**Xenopus laevis psmd4.S, 26S proteasome non-ATPase regulatory subunit 4**

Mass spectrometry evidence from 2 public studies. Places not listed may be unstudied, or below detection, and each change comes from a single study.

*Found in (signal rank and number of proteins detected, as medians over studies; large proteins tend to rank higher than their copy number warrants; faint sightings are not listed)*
oocytes — rank 1100 of 5100 (1 study)

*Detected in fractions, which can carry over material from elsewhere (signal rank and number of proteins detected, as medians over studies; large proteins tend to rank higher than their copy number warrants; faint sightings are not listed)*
egg extract, sucrose gradient fraction — rank 150 of 2000 (1 study)

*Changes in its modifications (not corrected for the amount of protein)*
S361 phosphorylation (Q4V845): Gwl depletion vs control antibody, 4 h after germinal vesicle breakdown [progesterone-matured Xenopus laevis oocytes injected with HA-TRIM21 mRNA]: 5.1-fold lower (n=5)
S364 phosphorylation (Q4V845): Gwl depletion vs control antibody, 4 h after germinal vesicle breakdown [progesterone-matured Xenopus laevis oocytes injected with HA-TRIM21 mRNA]: 6.7-fold lower (n=5)